# Tex15 Testis-expressed protein 15 in Mus musculus

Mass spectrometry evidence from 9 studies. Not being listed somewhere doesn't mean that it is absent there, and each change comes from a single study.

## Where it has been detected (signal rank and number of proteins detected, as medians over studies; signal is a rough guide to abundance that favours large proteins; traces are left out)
• cortical GFP-negative cells	no. 1600 of 3900 (2 studies, 1500 to 1600)
• saliva	no. 1500 of 2700 (1 study)
• testis	no. 2800 of 8300 (2 studies, 1600 to 4000)
• CD8+ T cells	no. 4400 of 6700 (1 study)
• spermatocytes	no. 4800 of 7000 (1 study)

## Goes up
• mini-gut organoids grown from mouse Lgr5+ intestinal stem cells in Matrigel; differentiated enterocyte-like state (Wnt inhibition with IWP-2) vs crypt-like state (Wnt stimulation with CHIR99021): 1.6× (n=3)
• mini-gut organoids grown in Matrigel from mouse Lgr5+ intestinal stem cells; differentiated (Wnt inhibition, IWP-2) vs crypt-like (Wnt stimulation, CHIR99021): 1.6× (n=3)
• sorted male germ cells from mouse testis; round spermatids vs late diplotene spermatocytes: quantified only in Round spermatids (n=3)

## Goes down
• sorted male germ cells from mouse testis; early pachytene vs zygotene spermatocytes: 5.1× (n=3)

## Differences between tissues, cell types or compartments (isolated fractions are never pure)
• Mus musculus synaptic membranes; cerebellum vs hippocampus, males: 2.9× lower (n=4)
• Mus musculus; GFP-positive interneurons vs GFP-negative cells, both from sham mice: 2.2× higher (n=6)
• Mus musculus; GFP-positive interneurons vs GFP-negative cells, both sham: 3.3× higher (n=6)